## tRNA-splicing endonuclease subunit Sen34 (TSEN34), Chlorocebus sabaeus

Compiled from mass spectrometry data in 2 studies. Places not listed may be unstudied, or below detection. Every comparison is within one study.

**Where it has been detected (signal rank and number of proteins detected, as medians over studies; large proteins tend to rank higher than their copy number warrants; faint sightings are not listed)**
COS-7 cells — #2100 of 7900 (1 study)
Vero E6 cells — #3000 of 6100 (1 study)
Vero E6 cells (Chlorocebus sabaeus with Severe acute respiratory syndrome coronavirus 2) — #3700 of 6100 (1 study)

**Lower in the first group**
SARS-CoV-2 infection (24 h) vs mock — Vero E6 African green monkey kidney cells — 1.4-fold (n=3)